## Zymomonas mobilis ZMO1740 – Glutathione peroxidase

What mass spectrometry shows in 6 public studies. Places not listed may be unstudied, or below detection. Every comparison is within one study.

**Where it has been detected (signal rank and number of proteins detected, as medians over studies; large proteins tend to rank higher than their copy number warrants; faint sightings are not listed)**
- cultured cells — no. 430 of 1500 (6 studies, 390 to 490)

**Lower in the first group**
- cellobiose-adapted growth vs glucose growth, in extracellular fraction (culture supernatant) of Zymomonas mobilis ZM4 expressing Caulobacter crescentus glycosyl hydrolase GH3: 1.8x (n=3)
- aerobic vs anaerobic growth, rich medium, stationary phase, in Zymomonas mobilis ZM4 cells grown in rich medium with glucose: 1.8x (n=3)